== Adck1, AarF domain-containing protein kinase 1, Mus musculus ==

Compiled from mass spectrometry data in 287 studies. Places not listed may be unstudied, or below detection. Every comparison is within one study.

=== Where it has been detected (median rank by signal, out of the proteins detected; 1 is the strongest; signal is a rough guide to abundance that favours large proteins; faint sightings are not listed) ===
* bone marrow stromal cells	no. 110 of 800 (1 study)
* adipose tissue	no. 1400 of 6500 (1 study)
* heart left ventricle	no. 1300 of 4600 (4 studies, 420 to 2000)
* cardiomyocytes	no. 860 of 1800 (3 studies, 840 to 1600)
* right ventricle	no. 1500 of 4800 (4 studies, 1200 to 1900)
* soleus muscle	no. 1600 of 4900 (4 studies, 1500 to 2100)
* heart	no. 1500 of 4100 (25 studies, middle half 1200 to 1800)
* kidney tubules	no. 1800 of 6100 (2 studies, 1700 to 2000)
* left ventricle	no. 1600 of 4700 (6 studies, 1200 to 1900)
* brown adipose tissue	no. 1600 of 4500 (10 studies, middle half 1100 to 1800)
* gastric epithelial cells	no. 1600 of 4400 (1 study)
* diaphragm	no. 1900 of 6100 (1 study)
* gastrocnemius muscle	no. 1700 of 4100 (3 studies, 1500 to 2400)
* quadriceps muscle	no. 1800 of 4700 (2 studies, 1500 to 2100)
* skeletal muscle fibers	no. 1200 of 1800 (1 study)
* left atrium	no. 2100 of 5300 (2 studies, 1900 to 2300)
* mini-oocytes	no. 2200 of 6000 (1 study)
* skeletal muscle	no. 1800 of 3800 (5 studies, 1200 to 4600)
* full-grown oocytes	no. 2000 of 4200 (1 study)
* liver-recruited macrophages	no. 2100 of 4600 (1 study)
* glomerulus	no. 2000 of 4200 (3 studies, 1800 to 3000)
* right atrium	no. 2300 of 5500 (2 studies, 2200 to 2400)
* cortex	no. 2400 of 5400 (2 studies, 2200 to 2700)
* tibialis anterior muscle	no. 1600 of 2500 (2 studies, 1400 to 1900)
* C2C12 myotubes	no. 2500 of 5400 (2 studies, 2300 to 2700)
* C2C12 cells	no. 2900 of 7200 (1 study)
* kidney	no. 2600 of 5500 (20 studies, middle half 2200 to 3500)
* thalamus	no. 3300 of 8800 (1 study)
* heart infarct border zone	no. 1900 of 2900 (1 study)
* colon epithelium (Mus musculus with Citrobacter rodentium)	no. 2800 of 6300 (1 study)
* splenic red pulp macrophages	no. 2900 of 6400 (1 study)
* microglia	no. 3000 of 7000 (5 studies, 1700 to 3800)
* thoracic aorta	no. 3200 of 7900 (1 study)
* cerebral cortex	no. 3000 of 7000 (5 studies, 2800 to 4700)
* BV-2 cells	no. 3200 of 7100 (2 studies, 3000 to 3300)
* brain endothelial cells	no. 2800 of 5500 (3 studies, 2500 to 3400)
* forebrain	no. 3300 of 7600 (1 study)
* hippocampus	no. 2900 of 5800 (17 studies, middle half 2800 to 3700)
* hippocampal neurons	no. 3300 of 7300 (2 studies, 3100 to 3400)
* B16-F10 cells	no. 3300 of 7400 (1 study)
* kidney glomerulus	no. 3700 of 8800 (1 study)
* brain	no. 3000 of 6000 (25 studies, middle half 2700 to 3200)
* dentate gyrus	no. 2700 of 4700 (1 study)
* oocytes	no. 2500 of 3700 (3 studies, 2400 to 2900)
* Y1 cells	no. 2400 of 3400 (1 study)
* stomach	no. 3500 of 7400 (2 studies, 2500 to 4600)
* circle of Willis	no. 2600 of 4000 (1 study)
* submandibular gland	no. 2600 of 3900 (1 study)
* small intestine epithelium	no. 2900 of 4900 (1 study)
* gonadal white adipocytes	no. 3700 of 7600 (1 study)
* sciatic nerve	no. 3600 of 7000 (3 studies, 2200 to 4400)
* glomeruli	no. 4300 of 9700 (1 study)
* cerebellum	no. 3600 of 6900 (3 studies, 3100 to 3800)
* hypothalamus	no. 3600 of 6700 (4 studies, 2200 to 4600)
* pancreatic islets	no. 4100 of 8400 (3 studies, 3300 to 4400)
* cultured microglia	no. 3700 of 7000 (1 study)
* primary neurons	no. 4300 of 9200 (1 study)
* striatum	no. 3500 of 6100 (6 studies, 2800 to 4100)
* sperm	no. 2900 of 4200 (1 study)
* Hoxb8-derived macrophages	no. 3300 of 5100 (2 studies, 2900 to 3600)
* forebrain excitatory neurons	no. 3100 of 4700 (1 study)
* spinal cord stem cell cultures	no. 4000 of 7700 (1 study)
* N9 microglia	no. 3700 of 6300 (1 study)
* prefrontal cortex	no. 3700 of 6300 (2 studies, 3600 to 3700)
* liver	no. 3600 of 6000 (30 studies, middle half 3100 to 4300)
* activated CD4+ T cells	no. 3200 of 4800 (1 study)
* lung	no. 4300 of 8500 (4 studies, 1600 to 5300)
* astrocytes	no. 3900 of 6800 (2 studies, 3800 to 3900)
* hepatocytes	no. 3900 of 7100 (2 studies, 3300 to 4500)
* γδT17 cells	no. 3700 of 6100 (1 study)
* cortical neurons	no. 3800 of 6500 (4 studies, 2300 to 5100)
* subcutaneous adipose tissue	no. 4500 of 8700 (1 study)
* frontal cortex	no. 3500 of 5400 (2 studies, 2900 to 4200)
* dorsal root ganglion	no. 4300 of 7900 (3 studies, 3400 to 4400)
* cortical astrocytes	no. 3900 of 6500 (1 study)
* embryonic fibroblasts	no. 4500 of 8500 (4 studies, 4200 to 4700)
* Th17 cells	no. 3800 of 6000 (1 study)
* nucleus accumbens	no. 3600 of 5400 (1 study)
* CD8+ T cells	no. 4300 of 7700 (5 studies, 3200 to 4700)
* bEnd.3 cells	no. 3600 of 5300 (2 studies, 3300 to 3900)
* fibroblasts	no. 4400 of 7900 (1 study)
* spermatocytes	no. 4200 of 7000 (1 study)
* visceral adipose tissue	no. 4600 of 8700 (1 study)
* IMG microglial cells	no. 4500 of 7800 (2 studies, 3700 to 5200)
* retina	no. 4200 of 6700 (4 studies, 2500 to 5200)
* J774A.1 cells	no. 3900 of 5900 (1 study)
* cancer-associated fibroblasts	no. 3800 of 5500 (1 study)
* spinal cord macrophages	no. 4700 of 8400 (1 study)
* colon epithelial cells	no. 4400 of 7300 (2 studies, 4100 to 4700)
* intestinal epithelial cells	no. 4400 of 7300 (1 study)
* podocytes	no. 4500 of 7400 (1 study)
* MIN6 cells	no. 4800 of 8300 (1 study)
* embryonic stem cells	no. 4500 of 7000 (6 studies, 2100 to 5500)
* immortalized bone marrow-derived macrophages	no. 4300 of 6300 (1 study)
* Neuro-2a cells	no. 4700 of 7200 (2 studies, 4100 to 5300)
* bone marrow-derived macrophages	no. 4700 of 7200 (2 studies, 4100 to 5200)
* spleen	no. 5000 of 8400 (2 studies, 4600 to 5500)
* peritoneal macrophages	no. 4500 of 6800 (1 study)
* round spermatids	no. 4600 of 7000 (1 study)
* thymus	no. 5000 of 7900 (2 studies, 4700 to 5200)
* hepatoma cells	no. 5200 of 8600 (1 study)
* blood progenitor cells	no. 5100 of 8300 (1 study)
* NIH-3T3 cells	no. 4700 of 6800 (1 study)
* spermatogonia	no. 4900 of 7300 (1 study)
* colon	no. 5700 of 8800 (1 study)
* testis	no. 5900 of 8900 (2 studies, 5000 to 6700)

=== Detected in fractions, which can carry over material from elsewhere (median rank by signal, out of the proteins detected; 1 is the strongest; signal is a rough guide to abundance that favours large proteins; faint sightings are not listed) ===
* heart, integral membranes	no. 220 of 1100 (1 study)
* heart, mitochondria	no. 310 of 2000 (2 studies, 230 to 380)
* brain, mitochondria	no. 460 of 1900 (1 study)
* heart, membranes	no. 660 of 3800 (2 studies, 550 to 770)
* brown adipose tissue, mitochondria	no. 870 of 4300 (1 study)
* brain, membranes	no. 920 of 3900 (1 study)
* bone marrow, membranes	no. 2100 of 8900 (1 study)
* hippocampus, synaptosomes	no. 2100 of 8100 (1 study)
* cerebral cortex, synaptosomes	no. 2400 of 8100 (1 study)

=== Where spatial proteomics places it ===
* mitochondrion	cortical neurons, E14TG2a cells

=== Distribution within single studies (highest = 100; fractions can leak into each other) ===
* right ventricle 100, left ventricle 79, left atrium 49, right atrium 44
* kidney 100, brain 65, liver 57
* kidney 100, brain 96, liver 58
* heart 100, brain 69, skeletal muscle 53, stomach 39, down to bone marrow 19
* sciatic nerve 100, dorsal spinal cord 63, dorsal root ganglion 35, paw skin 26

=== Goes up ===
* voluntary wheel running vs sedentary, female mice at ZT4, in biceps femoris muscle of young mice: 1.6-fold (n=3)
* 4 weeks vs 1 week of age, in brain of C57BL/6J mice: 1.5-fold (n=9)
* CD3/CD28 activation for 24 h vs non-stimulated, empty vector, in primary CD4+ T cells from mice transduced with an empty vector: 1.6-fold (n=4)
* CD3/CD28 activation for 48 h vs non-stimulated, empty vector, in primary CD4+ T cells from mice transduced with an empty vector: 1.6-fold (n=4)
* COX10 knockout vs wild type, in gastrocnemius muscle of adult male mice: 3.1-fold (n=3)
* Ssbp1 knockout vs control, in ultrapure mitochondria isolated from hearts of 17-week-old mice: 1.5-fold (n=5)
* cardiac-specific Cox10 knockout vs wild type, in heart of young mice: 1.4-fold (n=5)
* Polrmt knockout vs control, in Percoll-purified mitochondria from hearts of mice: 2.6-fold (n=9)
* Tfam knockout vs control, in Percoll-purified mitochondria from hearts of mice: 2.5-fold (n=2)
* Mterf4 knockout vs control, in Percoll-purified mitochondria from hearts of mice: 2.4-fold (n=4)
* Lrpprc knockout vs control, in Percoll-purified mitochondria from hearts of mice: 2-fold (n=3)
* type 2 diabetes (DMSO vehicle) vs healthy control, in hippocampus of adult mice: 1.6-fold (n=4)
* 4 weeks vs 1 week of age, in kidney of C57BL/6J mice: 2.7-fold (n=10)
* Slc33a1 knockout with empty vector vs Slc33a1 cDNA add-back, in Slc33a1 knockout KPK mouse lung cancer cells: 1.6-fold (n=3)
* IMT vs vehicle, both on a chow diet, in liver tissue of adult male C57BL/6N mice on a chow diet: 1.7-fold (n=3)
* IMT vs vehicle, both on a high-fat diet, in liver tissue of adult male C57BL/6N mice on a high-fat diet: 1.8-fold (n=3)
* IMT vs vehicle, both on a chow diet, in ultrapure mitochondria isolated from liver of adult male C57BL/6N mice on a chow diet: 2.1-fold (n=3)
* IMT vs vehicle, both on a high-fat diet, in ultrapure mitochondria isolated from liver of adult male C57BL/6N mice on a high-fat diet: 1.9-fold (n=3)
* liver-specific Lonp1 knockout vs wild type, in liver of mice: 4.2-fold (n=3)
* zygotene vs leptotene spermatocytes, in sorted male germ cells from mouse testis: 1.5-fold (n=3)
* cold (5 °C) vs thermoneutral (30 °C), 3 weeks, in subcutaneous white adipose tissue of male C57BL/6J mice: 2.9-fold (n=5)

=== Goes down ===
* TLR9 ligand added vs none, in Rock1 knockout B cells stimulated with anti-IgM and anti-CD40, in splenic CD23+ B cells from mice, purified and stimulated in vitro: 1.3-fold (n=4)
* anti-CD40 (40 h) vs naive, in B cells purified from lymph nodes of adult C57BL/6 mice: 2.4-fold (n=3)
* anti-CD40 + IL-4 (40 h) vs naive, in B cells purified from lymph nodes of adult C57BL/6 mice: 2-fold (n=3)
* anti-IgM + anti-CD40 (40 h) vs naive, in B cells purified from lymph nodes of adult C57BL/6 mice: 1.5-fold (n=3)
* anti-IgM + IL-4 (40 h) vs naive, in B cells purified from lymph nodes of adult C57BL/6 mice: 1.7-fold (n=3)
* wild-type C. rodentium-attached cells (6 dpi) vs uninfected, in EpCAM+ colonic epithelial cells sorted from distal colon of C57BL/6 mice: 1.6-fold (n=3)
* CRM12 C. rodentium-attached cells (6 dpi) vs uninfected, in EpCAM+ colonic epithelial cells sorted from distal colon of C57BL/6 mice: 1.5-fold (n=3)
* 48 h of epiblast-like cell induction vs untreated, in mouse embryonic stem cells (E14TG2a) differentiated towards epiblast-like cells: 1.7-fold (n=4)
* 72 h of epiblast-like cell induction vs untreated, in mouse embryonic stem cells (E14TG2a) differentiated towards epiblast-like cells: 1.7-fold (n=4)
* muscle-specific Taz knockout vs wild type, both on high-fat control diet, in gastrocnemius muscle of adult male mice: 1.7-fold (n=5)
* muscle-specific Taz knockout vs wild type, both on high-fat diet with fish oil, in gastrocnemius muscle of adult male mice: 1.9-fold (n=4)
* heterozygous Chchd10 mutant knock-in vs wild type, in heart tissue of mice: 1.5-fold (n=4)
* AAV wild-type Rbm20 vs PBS, in wild-type mice, in hearts of mice: 1.4-fold (n=4)
* Rbm20-R636Q homozygous (DCM) vs wild type, both given PBS, in hearts of mice: 1.3-fold (n=4)
* Rbm20 P635L knock-in vs wild type, in NP-40 soluble fraction of left ventricles of 14-17 week old mice: 1.3-fold (n=6)
* Rbm20 R636Q knock-in vs wild type, in NP-40 soluble fraction of left ventricles of 14-17 week old mice: 1.4-fold (n=6)
* postnatal day 5 vs day 2, in oocytes isolated from mouse ovaries: 1.7-fold (n=6)
* Pkp2 conditional knockout vs control, in right ventricle of mice: 1.5-fold (n=5)
* young plasma sEV injection vs PBS injection, in testis of 21-month-old male C57BL/6J mice: 1.5-fold (n=4)

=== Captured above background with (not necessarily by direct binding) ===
* HA ribosome pull-down vs control without HA, sham surgery, in TRAP eluates from hearts of RiboTag mice: 2.2-fold (n=4)

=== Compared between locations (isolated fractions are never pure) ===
* cerebellum vs hippocampus, males, in Mus musculus synaptic membranes: 2.6-fold lower (n=4)
* dorsal spinal cord vs dorsal root ganglia, in Mus musculus: 1.8-fold higher (n=6)
* kidney vs brain, in Mus musculus: 1.5-fold higher (n=2)
* left atrium vs left ventricle, in heart tissue of mice: 1.6-fold lower (n=3)
* liver vs brain, in Mus musculus: 1.7-fold lower (n=2)
* lung vs kidney, in Mus musculus: quantified only in kidney (n=3)
* lung vs liver, in Mus musculus membranes: quantified only in Liver untreated (n=3)
* right atrium vs right ventricle, in heart tissue of mice: 2.3-fold lower (n=3)